# SAUSA300_1582, UPF0337 protein SAUSA300_1582, Staphylococcus aureus

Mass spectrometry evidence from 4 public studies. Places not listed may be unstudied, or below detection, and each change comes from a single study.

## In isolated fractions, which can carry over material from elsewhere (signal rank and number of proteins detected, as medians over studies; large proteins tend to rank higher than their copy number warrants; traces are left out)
• cultured cells, culture medium  rank 390 of 1400 (1 study)

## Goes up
• secreted proteins from Staphylococcus aureus USA300 LAC cultures grown in TSB; 16 h vs 3 h of growth: 3.1× (n=4)

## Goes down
• Staphylococcus aureus USA300 Lac (JE2) cells; 6 µM L15 (5 h) vs DMSO: 20× (n=4)
• Staphylococcus aureus USA300 JE2 cultures in BHI broth; cefazolin (16 µg/mL) vs untreated: 1.7× (n=3)
• Staphylococcus aureus JE2 (MRSA) cultures grown on agar; growth on bovine serum vs growth on BHI: 4.1× (n=5)
• Staphylococcus aureus JE2 (MRSA) cultures grown on agar; growth in milk vs growth on BHI: 4.6× (n=5)